**Gja5 (Gap junction alpha-5 protein), Rattus norvegicus**

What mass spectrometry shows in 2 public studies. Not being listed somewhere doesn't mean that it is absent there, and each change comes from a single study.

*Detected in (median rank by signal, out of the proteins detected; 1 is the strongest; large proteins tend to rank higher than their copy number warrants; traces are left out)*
glomerulus: rank 3000 of 6200 (1 study)
bone marrow mesenchymal stromal cells: rank 4200 of 7300 (1 study)

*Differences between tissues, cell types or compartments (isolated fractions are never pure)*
tubules vs glomeruli, after ex vivo perifusion, in Rattus norvegicus: 3.5x lower (n=3)